# OXSM, 3-oxoacyl-[acyl-carrier-protein] synthase, mitochondrial, Bos taurus

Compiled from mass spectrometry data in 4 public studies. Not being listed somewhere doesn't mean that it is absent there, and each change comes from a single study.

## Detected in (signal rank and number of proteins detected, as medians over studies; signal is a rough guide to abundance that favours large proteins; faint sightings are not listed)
- sperm  no. 1200 of 2000 (2 studies, 790 to 1600)
- kidney  no. 2900 of 5200 (1 study)

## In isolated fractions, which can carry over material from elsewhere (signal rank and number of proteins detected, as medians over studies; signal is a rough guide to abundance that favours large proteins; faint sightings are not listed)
- heart, mitochondria  no. 900 of 3500 (1 study)